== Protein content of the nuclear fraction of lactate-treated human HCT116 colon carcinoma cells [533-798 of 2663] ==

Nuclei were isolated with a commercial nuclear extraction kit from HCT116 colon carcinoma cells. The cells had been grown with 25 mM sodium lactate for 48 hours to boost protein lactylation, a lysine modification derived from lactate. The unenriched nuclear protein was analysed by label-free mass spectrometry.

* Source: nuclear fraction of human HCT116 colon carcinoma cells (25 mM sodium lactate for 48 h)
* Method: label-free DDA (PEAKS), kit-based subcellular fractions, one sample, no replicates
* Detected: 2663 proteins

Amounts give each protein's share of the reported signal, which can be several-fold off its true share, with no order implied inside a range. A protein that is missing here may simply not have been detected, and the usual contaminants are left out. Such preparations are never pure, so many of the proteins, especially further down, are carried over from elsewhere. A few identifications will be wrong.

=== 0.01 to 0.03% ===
ATP-binding cassette sub-family D member 3 (ABCD3) [P28288]: annotated in: peroxisome; ATP-binding cassette sub-family F member 1 (ABCF1) [Q8NE71]: annotated in: cytoplasm and nucleus; 3-ketoacyl-CoA thiolase, peroxisomal (ACAA1) [P09110]: annotated in: peroxisome; Long-chain-fatty-acid--CoA ligase 4 (ACSL4) [O60488]: annotated in: mitochondrion and peroxisome; Activity-dependent neuroprotector homeobox protein (ADNP) [Q9H2P0]: annotated in: nucleus and chromosome; Mitochondrial inner membrane m-AAA protease component AFG3L2 (AFG3L2) [Q9Y4W6]: annotated in: mitochondrion; Acylglycerol kinase, mitochondrial (AGK) [Q53H12]: annotated in: mitochondrion; A-kinase anchor protein 8 (AKAP8) [O43823]: annotated in: nucleus and nucleolus; A-kinase anchor protein 8-like (AKAP8L) [Q9ULX6]: annotated in: nucleus and pml body; Aldehyde dehydrogenase family 3 member A2 (ALDH3A2) [P51648]: annotated in: microsome membrane and endoplasmic reticulum.
AP-2 complex subunit beta (AP2B1) [P63010]: annotated in: cell membrane and membrane; AP-2 complex subunit mu (AP2M1) [Q96CW1]: annotated in: cell membrane and membrane; AT-rich interactive domain-containing protein 1A (ARID1A) [O14497]: annotated in: nucleus; ATPase family AAA domain-containing protein 2 (ATAD2) [Q6PL18]: annotated in: nucleus; Endoplasmic reticulum transmembrane helix translocase (ATP13A1) [Q9HD20]: annotated in: endoplasmic reticulum; ATP synthase F(1) complex subunit gamma, mitochondrial (ATP5F1C) [P36542]: annotated in: mitochondrion; ATP synthase F(1) complex subunit delta, mitochondrial (ATP5F1D) [P30049]: annotated in: mitochondrion; ATP synthase F(0) complex subunit g, mitochondrial (ATP5MG) [O75964]: annotated in: mitochondrion; ATP synthase F(0) complex subunit k, mitochondrial (ATP5MK) [Q96IX5]: annotated in: mitochondrion; Transcriptional regulator ATRX (ATRX) [P46100]: annotated in: nucleus and chromosome.
BAG family molecular chaperone regulator 2 (BAG2) [O95816]; Nucleosome-remodeling factor subunit BPTF (BPTF) [Q12830]: annotated in: cytoplasm and nucleus; Protein BUD31 homolog (BUD31) [P41223]: annotated in: nucleus; Bystin (BYSL) [Q13895]: annotated in: cytoplasm and nucleus; Calreticulin (CALR) [P27797]: annotated in: endoplasmic reticulum and cytoplasm; Chromobox protein homolog 5 (CBX5) [P45973]: annotated in: nucleus and chromosome; Chromobox protein homolog 8 (CBX8) [Q9HC52]: annotated in: nucleus; T-complex protein 1 subunit beta (CCT2) [P78371]: annotated in: cytoplasm; T-complex protein 1 subunit gamma (CCT3) [P49368]: annotated in: cytoplasm; T-complex protein 1 subunit delta (CCT4) [P50991]: annotated in: cytoplasm and melanosome.
T-complex protein 1 subunit epsilon (CCT5) [P48643]: annotated in: cytoplasm and cytoskeleton; T-complex protein 1 subunit eta (CCT7) [Q99832]: annotated in: cytoplasm; CD2 antigen cytoplasmic tail-binding protein 2 (CD2BP2) [O95400]: annotated in: cytoplasm and nucleus; Pre-mRNA-processing factor 17 (CDC40) [O60508]: annotated in: nucleus; CUB domain-containing protein 1 (CDCP1) [Q9H5V8]: annotated in: cell membrane and secreted; Cofilin-1 (CFL1) [P23528]: annotated in: nucleus and cytoplasm; Chromosome alignment-maintaining phosphoprotein 1 (CHAMP1) [Q96JM3]: annotated in: nucleus and chromosome; Chromodomain-helicase-DNA-binding protein 1 (CHD1) [O14646]: annotated in: nucleus and cytoplasm; Cytoskeleton-associated protein 5 (CKAP5) [Q14008]: annotated in: cytoplasm and cytoskeleton; Creatine kinase U-type, mitochondrial (CKMT1A) [P12532]: annotated in: mitochondrion.
Oxygen-dependent coproporphyrinogen-III oxidase, mitochondrial (CPOX) [P36551]: annotated in: mitochondrion; Carnitine O-palmitoyltransferase 1, liver isoform (CPT1A) [P50416]: annotated in: mitochondrion; Crooked neck-like protein 1 (CRNKL1) [Q9BZJ0]: annotated in: nucleus; Casein kinase I isoform alpha (CSNK1A1) [P48729]: annotated in: cytoplasm and cytoskeleton; Cleavage stimulation factor subunit 1 (CSTF1) [Q05048]: annotated in: nucleus; Cleavage stimulation factor subunit 2 (CSTF2) [P33240]: annotated in: nucleus; Cleavage stimulation factor subunit 3 (CSTF3) [Q12996]: annotated in: nucleus; Transcriptional repressor CTCF (CTCF) [P49711]: annotated in: nucleus and nucleoplasm; Catenin beta-1 (CTNNB1) [P35222]: annotated in: cytoplasm and nucleus; Cytochrome b5 type B (CYB5B) [O43169]: annotated in: mitochondrion.
Cytochrome c1, heme protein, mitochondrial (CYC1) [P08574]: annotated in: mitochondrion; ATP-dependent RNA helicase DDX39A (DDX39A) [O00148]: annotated in: nucleus and cytoplasm; ATP-dependent RNA helicase DDX42 (DDX42) [Q86XP3]: annotated in: cytoplasm and nucleus; Probable ATP-dependent RNA helicase DDX56 (DDX56) [Q9NY93]: annotated in: nucleus and nucleolus; ATP-dependent RNA helicase DHX30 (DHX30) [Q7L2E3]: annotated in: cytoplasm and mitochondrion; ATP-dependent RNA helicase DHX8 (DHX8) [Q14562]: annotated in: nucleus; DnaJ homolog subfamily A member 1 (DNAJA1) [P31689]: annotated in: membrane and cytoplasm; DnaJ homolog subfamily A member 2 (DNAJA2) [O60884]: annotated in: membrane; DnaJ homolog subfamily B member 1 (DNAJB1) [P25685]: annotated in: cytoplasm and nucleus; DnaJ homolog subfamily C member 8 (DNAJC8) [O75937]: annotated in: nucleus.
Zinc finger protein ubi-d4 (DPF2) [Q92785]: annotated in: nucleus and cytoplasm; Desmoglein-2 (DSG2) [Q14126]: annotated in: cell membrane and cell junction; Dynein light chain 1, cytoplasmic (DYNLL1) [P63167]: annotated in: cytoplasm and cytoskeleton; Dynein light chain 2, cytoplasmic (DYNLL2) [Q96FJ2]: annotated in: cytoplasm and cytoskeleton; Delta(3,5)-Delta(2,4)-dienoyl-CoA isomerase, mitochondrial (ECH1) [Q13011]: annotated in: mitochondrion and peroxisome; Enoyl-CoA delta isomerase 2 (ECI2) [O75521]: annotated in: mitochondrion and peroxisome; Elongation factor 1-beta (EEF1B2) [P24534]; Elongation factor 1-delta (EEF1D) [P29692]: annotated in: nucleus; Eukaryotic initiation factor 4A-I (EIF4A1) [P60842]: annotated in: cytoplasm and perinuclear region; Eukaryotic translation initiation factor 5B (EIF5B) [O60841]: annotated in: cytoplasm.
ESF1 homolog (ESF1) [Q9H501]: annotated in: nucleus and nucleolus; Epithelial splicing regulatory protein 1 (ESRP1) [Q6NXG1]: annotated in: nucleus; Envoplakin (EVPL) [Q92817]: annotated in: cell junction and desmosome; Exosome complex component 10 (EXOSC10) [Q01780]: annotated in: cytoplasm and nucleus; Exosome complex component RRP40 (EXOSC3) [Q9NQT5]: annotated in: cytoplasm and nucleus; Phenylalanine--tRNA ligase beta subunit (FARSB) [Q9NSD9]: annotated in: cytoplasm; Protocadherin Fat 1 (FAT1) [Q14517]: annotated in: cell membrane and nucleus; rRNA-processing protein FCF1 homolog (FCF1) [Q9Y324]: annotated in: nucleus and nucleolus; Squalene synthase (FDFT1) [P37268]: annotated in: endoplasmic reticulum; Filamin-A (FLNA) [P21333]: annotated in: cytoplasm and cell cortex.
Ras GTPase-activating protein-binding protein 1 (G3BP1) [Q13283]: annotated in: cytoplasm and cytosol; Cytokine-like nuclear factor N-PAC (GLYR1) [Q49A26]: annotated in: nucleus and chromosome; Guanine nucleotide-binding protein G(I)/G(S)/G(T) subunit beta-1 (GNB1) [P62873]; Nucleolar GTP-binding protein 2 (GNL2) [Q13823]: annotated in: nucleus and nucleolus; Glutamate-rich WD repeat-containing protein 1 (GRWD1) [Q9BQ67]: annotated in: nucleus and nucleolus; General transcription factor 3C polypeptide 1 (GTF3C1) [Q12789]: annotated in: nucleus; Histone H1.10 (H1-10) [Q92522]: annotated in: nucleus and chromosome; Histone H2A type 2-C (H2AC20) [Q16777]: annotated in: nucleus and chromosome; Histone H2A type 3 (H2AC25) [Q7L7L0]: annotated in: nucleus and chromosome; Histone H2A type 1-B/E (H2AC4) [P04908]: annotated in: nucleus and chromosome.
Histone H2A type 1-C (H2AC6) [Q93077]: annotated in: nucleus and chromosome; Very-long-chain (3R)-3-hydroxyacyl-CoA dehydratase 3 (HACD3) [Q9P035]: annotated in: endoplasmic reticulum; Hydroxyacyl-coenzyme A dehydrogenase, mitochondrial (HADH) [Q16836]: annotated in: mitochondrion; Trifunctional enzyme subunit beta, mitochondrial (HADHB) [P55084]: annotated in: mitochondrion and endoplasmic reticulum; Host cell factor 1 (HCFC1) [P51610]: annotated in: cytoplasm and nucleus; Histone deacetylase 2 (HDAC2) [Q92769]: annotated in: nucleus and cytoplasm; Hepatoma-derived growth factor-related protein 2 (HDGFL2) [Q7Z4V5]: annotated in: nucleus and cytoplasm; 3-hydroxyacyl-CoA dehydrogenase type-2 (HSD17B10) [Q99714]: annotated in: mitochondrion; Estradiol 17-beta-dehydrogenase 11 (HSD17B11) [Q8NBQ5]: annotated in: endoplasmic reticulum and lipid droplet; Heat shock protein HSP 90-alpha (HSP90AA1) [P07900]: annotated in: nucleus and cytoplasm.
Endoplasmin (HSP90B1) [P14625]: annotated in: endoplasmic reticulum and sarcoplasmic reticulum lumen; 17S U2 SnRNP complex component HTATSF1 (HTATSF1) [O43719]: annotated in: nucleus and chromosome; U3 small nucleolar ribonucleoprotein protein IMP3 (IMP3) [Q9NV31]: annotated in: nucleus and nucleolus; U3 small nucleolar ribonucleoprotein protein IMP4 (IMP4) [Q96G21]: annotated in: nucleus and nucleolus; Integrator complex subunit 3 (INTS3) [Q68E01]: annotated in: nucleus and cytoplasm; Junction plakoglobin (JUP) [P14923]: annotated in: cell junction and adherens junction; Histone acetyltransferase KAT7 (KAT7) [O95251]: annotated in: nucleus and chromosome; Lysine-specific histone demethylase 1A (KDM1A) [O60341]: annotated in: nucleus and chromosome; Importin subunit alpha-1 (KPNA2) [P52292]: annotated in: cytoplasm and nucleus; LIM domain and actin-binding protein 1 (LIMA1) [Q9UHB6]: annotated in: cytoplasm and cell junction.
Leucine-rich PPR motif-containing protein, mitochondrial (LRPPRC) [P42704]: annotated in: mitochondrion and nucleus; Leucine-rich repeat and WD repeat-containing protein 1 (LRWD1) [Q9UFC0]: annotated in: nucleus and chromosome; U6 snRNA-associated Sm-like protein LSm2 (LSM2) [Q9Y333]: annotated in: nucleus; U6 snRNA-associated Sm-like protein LSm8 (LSM8) [O95777]: annotated in: nucleus; Melanoma-associated antigen B2 (MAGEB2) [O15479]; Microtubule-associated protein 4 (MAP4) [P27816]: annotated in: cytoplasm and cytoskeleton; Midasin (MDN1) [Q9NU22]: annotated in: nucleus and nucleolus; Methyl-CpG-binding protein 2 (MECP2) [P51608]: annotated in: nucleus; Methionine aminopeptidase 2 (METAP2) [P50579]: annotated in: cytoplasm; Microfibrillar-associated protein 1 (MFAP1) [P55081]: annotated in: nucleus.
Malectin (MLEC) [Q14165]: annotated in: endoplasmic reticulum; Mannosyl-oligosaccharide glucosidase (MOGS) [Q13724]: annotated in: endoplasmic reticulum; Large ribosomal subunit protein bL12m (MRPL12) [P52815]: annotated in: mitochondrion; RNA-binding protein Musashi homolog 2 (MSI2) [Q96DH6]: annotated in: cytoplasm; Metastasis-associated protein MTA1 (MTA1) [Q13330]: annotated in: nucleus and cytoplasm; Myc proto-oncogene protein (MYC) [P01106]: annotated in: nucleus and nucleoplasm; Myosin regulatory light chain 12B (MYL12B) [O14950]; Myoferlin (MYOF) [Q9NZM1]: annotated in: cell membrane and nucleus; Nucleoporin NDC1 (NDC1) [Q9BTX1]: annotated in: nucleus and nuclear pore complex; NADH dehydrogenase [ubiquinone] 1 alpha subcomplex subunit 10, mitochondrial (NDUFA10) [O95299]: annotated in: mitochondrion.
NADH dehydrogenase [ubiquinone] 1 alpha subcomplex subunit 8 (NDUFA8) [P51970]: annotated in: mitochondrion; NADH dehydrogenase [ubiquinone] 1 alpha subcomplex subunit 9, mitochondrial (NDUFA9) [Q16795]: annotated in: mitochondrion; NADH dehydrogenase [ubiquinone] 1 beta subcomplex subunit 10 (NDUFB10) [O96000]: annotated in: mitochondrion; NADH dehydrogenase [ubiquinone] 1 beta subcomplex subunit 9 (NDUFB9) [Q9Y6M9]: annotated in: mitochondrion; NADH dehydrogenase [ubiquinone] iron-sulfur protein 2, mitochondrial (NDUFS2) [O75306]: annotated in: mitochondrion; NADH dehydrogenase [ubiquinone] iron-sulfur protein 3, mitochondrial (NDUFS3) [O75489]: annotated in: mitochondrion; NADH dehydrogenase [ubiquinone] flavoprotein 2, mitochondrial (NDUFV2) [P19404]: annotated in: mitochondrion; Nuclear factor 1 C-type (NFIC) [P08651]: annotated in: nucleus; Neuroguidin (NGDN) [Q8NEJ9]: annotated in: nucleus and nucleolus; Nipped-B-like protein (NIPBL) [Q6KC79]: annotated in: nucleus and chromosome.
NF-kappa-B-repressing factor (NKRF) [O15226]: annotated in: nucleus and nucleolus; Notchless protein homolog 1 (NLE1) [Q9NVX2]: annotated in: nucleus and nucleolus; U3 small nucleolar RNA-associated protein NOL7 (NOL7) [Q9UMY1]: annotated in: nucleus and nucleolus; BOS complex subunit NOMO2 (NOMO2) [Q5JPE7]: annotated in: endoplasmic reticulum; BOS complex subunit NOMO3 (NOMO3) [P69849]: annotated in: endoplasmic reticulum; H/ACA ribonucleoprotein complex subunit 3 (NOP10) [Q9NPE3]: annotated in: nucleus and nucleolus; Nucleolar protein 9 (NOP9) [Q86U38]; 28S rRNA (cytosine-C(5))-methyltransferase (NSUN5) [Q96P11]: annotated in: nucleus and nucleolus; Nuclear pore complex protein Nup153 (NUP153) [P49790]: annotated in: nucleus and nuclear pore complex; Nucleoporin NUP188 (NUP188) [Q5SRE5]: annotated in: nucleus and nuclear pore complex.
Nuclear pore complex protein Nup214 (NUP214) [P35658]: annotated in: nucleus and nuclear pore complex; Nucleoporin Nup37 (NUP37) [Q8NFH4]: annotated in: chromosome and centromere; Nucleoporin Nup43 (NUP43) [Q8NFH3]: annotated in: chromosome and centromere; Nucleoporin p54 (NUP54) [Q7Z3B4]: annotated in: nucleus and nuclear pore complex; Nuclear pore glycoprotein p62 (NUP62) [P37198]: annotated in: nucleus and nuclear pore complex; Nuclear pore complex protein Nup85 (NUP85) [Q9BW27]: annotated in: nucleus and nuclear pore complex; Oxysterol-binding protein-related protein 8 (OSBPL8) [Q9BZF1]: annotated in: endoplasmic reticulum and nucleus; Protein disulfide-isomerase (P4HB) [P07237]: annotated in: endoplasmic reticulum and melanosome; Polyadenylate-binding protein 1 (PABPC1) [P11940]: annotated in: cytoplasm and stress granule; p21-activated protein kinase-interacting protein 1 (PAK1IP1) [Q9NWT1]: annotated in: nucleus and nucleolus.
PAX3- and PAX7-binding protein 1 (PAXBP1) [Q9Y5B6]: annotated in: nucleus; Protein disulfide-isomerase A4 (PDIA4) [P13667]: annotated in: endoplasmic reticulum and melanosome; Protein disulfide-isomerase A5 (PDIA5) [Q14554]: annotated in: endoplasmic reticulum; Sister chromatid cohesion protein PDS5 homolog A (PDS5A) [Q29RF7]: annotated in: nucleus; Sister chromatid cohesion protein PDS5 homolog B (PDS5B) [Q9NTI5]: annotated in: nucleus; PHD finger protein 6 (PHF6) [Q8IWS0]: annotated in: nucleus and nucleolus; Plakophilin-2 (PKP2) [Q99959]: annotated in: nucleus and cell junction; Plakophilin-3 (PKP3) [Q9Y446]: annotated in: nucleus and cell junction; Protein PML (PML) [P29590]: annotated in: nucleus and nucleoplasm; RNA-binding protein PNO1 (PNO1) [Q9NRX1]: annotated in: nucleus and nucleolus.
Polyribonucleotide nucleotidyltransferase 1, mitochondrial (PNPT1) [Q8TCS8]: annotated in: cytoplasm and mitochondrion; DNA-directed RNA polymerase I subunit RPA34 (POLR1G) [O15446]: annotated in: nucleus and nucleolus; DNA-directed RNA polymerase II subunit RPB2 (POLR2B) [P30876]: annotated in: nucleus; Periplakin (PPL) [O60437]: annotated in: cell junction and desmosome; Serine/threonine-protein phosphatase PP1-beta catalytic subunit (PPP1CB) [P62140]: annotated in: cytoplasm and nucleus; Polyglutamine-binding protein 1 (PQBP1) [O60828]: annotated in: nucleus and cytoplasmic granule; Thioredoxin-dependent peroxide reductase, mitochondrial (PRDX3) [P30048]: annotated in: mitochondrion and cytoplasm; U4/U6 small nuclear ribonucleoprotein Prp3 (PRPF3) [O43395]: annotated in: nucleus; U4/U6 small nuclear ribonucleoprotein Prp31 (PRPF31) [Q8WWY3]: annotated in: nucleus and cajal body; Pre-mRNA-splicing factor 38A (PRPF38A) [Q8NAV1]: annotated in: nucleus.
Pre-mRNA-splicing factor 38B (PRPF38B) [Q5VTL8]: annotated in: nucleus; Polypyrimidine tract-binding protein 3 (PTBP3) [O95758]; RNA-binding protein 12B (RBM12B) [Q8IXT5]; Pre-mRNA-splicing factor RBM22 (RBM22) [Q9NW64]: annotated in: nucleus and cytoplasm; RNA-binding protein 4 (RBM4) [Q9BWF3]: annotated in: nucleus and nucleolus; REST corepressor 2 (RCOR2) [Q8IZ40]: annotated in: nucleus; Large ribosomal subunit protein eL28 (RPL28) [P46779]: annotated in: cytoplasm; Large ribosomal subunit protein uL29 (RPL35) [P42766]: annotated in: cytoplasm; Large ribosomal subunit protein eL33 (RPL35A) [P18077]: annotated in: cytoplasm; Large ribosomal subunit protein eL36 (RPL36) [Q9Y3U8]: annotated in: cytoplasm and cytosol.
Ribosomal protein eL42-like (RPL36AL) [Q969Q0]: annotated in: cytoplasm; Large ribosomal subunit protein eL43 (RPL37A) [P61513]: annotated in: cytoplasm; Large ribosomal subunit protein eL38 (RPL38) [P63173]: annotated in: cytoplasm; Small ribosomal subunit protein eS10 (RPS10) [P46783]: annotated in: cytoplasm and nucleus; Small ribosomal subunit protein uS8 (RPS15A) [P62244]: annotated in: cytoplasm and nucleus; Small ribosomal subunit protein uS10 (RPS20) [P60866]: annotated in: cytoplasm; Small ribosomal subunit protein uS12 (RPS23) [P62266]: annotated in: cytoplasm and cytosol; Small ribosomal subunit protein eS24 (RPS24) [P62847]: annotated in: cytoplasm and nucleus; Small ribosomal subunit protein eS25 (RPS25) [P62851]: annotated in: cytoplasm; Small ribosomal subunit protein eS26 (RPS26) [P62854]: annotated in: cytoplasm and cytosol.
Ubiquitin-ribosomal protein eS31 fusion protein (RPS27A) [P62979]: annotated in: cytoplasm and nucleus; Small ribosomal subunit protein eS28 (RPS28) [P62857]: annotated in: cytoplasm and cytosol; Ribosome-binding protein 1 (RRBP1) [Q9P2E9]: annotated in: endoplasmic reticulum; RRP15-like protein (RRP15) [Q9Y3B9]; Ribosomal RNA-processing protein 7 homolog A (RRP7A) [Q9Y3A4]: annotated in: nucleus and nucleolus; Remodeling and spacing factor 1 (RSF1) [Q96T23]: annotated in: nucleus; Probable ribosome biogenesis protein RLP24 (RSL24D1) [Q9UHA3]: annotated in: nucleus and nucleolus; RNA transcription, translation and transport factor protein (RTRAF) [Q9Y224]: annotated in: nucleus and cytoplasm; Protein S100-A16 (S100A16) [Q96FQ6]: annotated in: nucleus and nucleolus; Protein S100-A4 (S100A4) [P26447]: annotated in: secreted and nucleus.
Protein S100-A6 (S100A6) [P06703]: annotated in: nucleus and cytoplasm; Sorting and assembly machinery component 50 homolog (SAMM50) [Q9Y512]: annotated in: mitochondrion and cytoplasm; Protein transport protein Sec61 subunit beta (SEC61B) [P60468]: annotated in: endoplasmic reticulum; Nucleoporin SEH1 (SEH1L) [Q96EE3]: annotated in: chromosome and centromere; Sentrin-specific protease 3 (SENP3) [Q9H4L4]: annotated in: nucleus and nucleolus; SERPINE1 mRNA-binding protein 1 (SERBP1) [Q8NC51]: annotated in: cytoplasm and nucleus; Sphingosine-1-phosphate lyase 1 (SGPL1) [O95470]: annotated in: endoplasmic reticulum; Mitochondrial glutamate carrier 1 (SLC25A22) [Q9H936]: annotated in: mitochondrion; SWI/SNF-related matrix-associated actin-dependent regulator of chromatin subfamily B member 1 (SMARCB1) [Q12824]: annotated in: nucleus; SWI/SNF complex subunit SMARCC2 (SMARCC2) [Q8TAQ2]: annotated in: nucleus.
SWI/SNF-related matrix-associated actin-dependent regulator of chromatin subfamily D member 2 (SMARCD2) [Q92925]: annotated in: nucleus; SWI/SNF-related matrix-associated actin-dependent regulator of chromatin subfamily E member 1 (SMARCE1) [Q969G3]: annotated in: nucleus; Survival of motor neuron-related-splicing factor 30 (SMNDC1) [O75940]: annotated in: nucleus and cajal body; Sphingomyelin phosphodiesterase 4 (SMPD4) [Q9NXE4]: annotated in: endoplasmic reticulum and Golgi; Small nuclear ribonucleoprotein G (SNRPG) [P62308]: annotated in: cytoplasm and cytosol; Signal peptidase complex subunit 3 (SPCS3) [P61009]: annotated in: endoplasmic reticulum; S1 RNA-binding domain-containing protein 1 (SRBD1) [Q8N5C6]; Splicing regulatory glutamine/lysine-rich protein 1 (SREK1) [Q8WXA9]: annotated in: nucleus; Signal recognition particle 9 kDa protein (SRP9) [P49458]: annotated in: cytoplasm; Signal recognition particle receptor subunit beta (SRPRB) [Q9Y5M8]: annotated in: endoplasmic reticulum.
Serine/arginine-rich splicing factor 5 (SRSF5) [Q13243]: annotated in: nucleus; Stomatin-like protein 2, mitochondrial (STOML2) [Q9UJZ1]: annotated in: cell membrane and mitochondrion; SURP and G-patch domain-containing protein 2 (SUGP2) [Q8IX01]: annotated in: nucleus; ATP-dependent RNA helicase SUPV3L1, mitochondrial (SUPV3L1) [Q8IYB8]: annotated in: nucleus and mitochondrion; Surfeit locus protein 6 (SURF6) [O75683]: annotated in: nucleus and nucleoplasm; Treacle protein (TCOF1) [Q13428]: annotated in: nucleus and nucleolus; Very-long-chain enoyl-CoA reductase (TECR) [Q9NZ01]: annotated in: endoplasmic reticulum; Telomeric repeat-binding factor 2 (TERF2) [Q15554]: annotated in: nucleus and chromosome; Telomeric repeat-binding factor 2-interacting protein 1 (TERF2IP) [Q9NYB0]: annotated in: nucleus and cytoplasm; Tuftelin-interacting protein 11 (TFIP11) [Q9UBB9]: annotated in: cytoplasm and nucleus.
THO complex subunit 5 (THOC5) [Q13769]: annotated in: nucleus and cytoplasm; THO complex subunit 6 (THOC6) [Q86W42]: annotated in: nucleus; Translation machinery-associated protein 16 (TMA16) [Q96EY4]: annotated in: nucleus; Transmembrane protein 209 (TMEM209) [Q96SK2]: annotated in: membrane and nucleus; Transmembrane protein 214 (TMEM214) [Q6NUQ4]: annotated in: endoplasmic reticulum; Transmembrane protein 43 (TMEM43) [Q9BTV4]: annotated in: endoplasmic reticulum and nucleus; Mitochondrial import receptor subunit TOM20 homolog (TOMM20) [Q15388]: annotated in: mitochondrion; E3 ubiquitin/ISG15 ligase TRIM25 (TRIM25) [Q14258]: annotated in: cytoplasm and stress granule; E3 ubiquitin-protein ligase TRIP12 (TRIP12) [Q14669]: annotated in: nucleus and nucleoplasm; Cytochrome b-c1 complex subunit 2, mitochondrial (UQCRC2) [P22695]: annotated in: mitochondrion.
Nucleolar pre-ribosomal-associated protein 1 (URB1) [O60287]: annotated in: nucleus and nucleolus; Probable U3 small nucleolar RNA-associated protein 11 (UTP11) [Q9Y3A2]: annotated in: nucleus and nucleolus; Something about silencing protein 10 (UTP3) [Q9NQZ2]: annotated in: nucleus and nucleolus; Non-selective voltage-gated ion channel VDAC3 (VDAC3) [Q9Y277]: annotated in: mitochondrion and membrane; WW domain-binding protein 11 (WBP11) [Q9Y2W2]: annotated in: nucleus and cytoplasm; pre-mRNA 3' end processing protein WDR33 (WDR33) [Q9C0J8]: annotated in: nucleus; DNA repair protein complementing XP-C cells (XPC) [Q01831]: annotated in: nucleus and chromosome; 5'-3' exoribonuclease 2 (XRN2) [Q9H0D6]: annotated in: nucleus and nucleolus; Tyrosine--tRNA ligase, mitochondrial (YARS2) [Q9Y2Z4]: annotated in: mitochondrion; YTH domain-containing protein 1 (YTHDC1) [Q96MU7]: annotated in: nucleus.
Zinc finger CCCH domain-containing protein 11A (ZC3H11A) [O75152]: annotated in: nucleus; Zinc finger MYM-type protein 3 (ZMYM3) [Q14202]: annotated in: nucleus; MYND-type zinc finger-containing chromatin reader ZMYND8 (ZMYND8) [Q9ULU4]: annotated in: nucleus and chromosome; BUB3-interacting and GLEBS motif-containing protein ZNF207 (ZNF207) [O43670]: annotated in: nucleus and chromosome; Zinc finger protein 512 (ZNF512) [Q96ME7]: annotated in: nucleus; Zinc finger protein 638 (ZNF638) [Q14966]: annotated in: nucleus.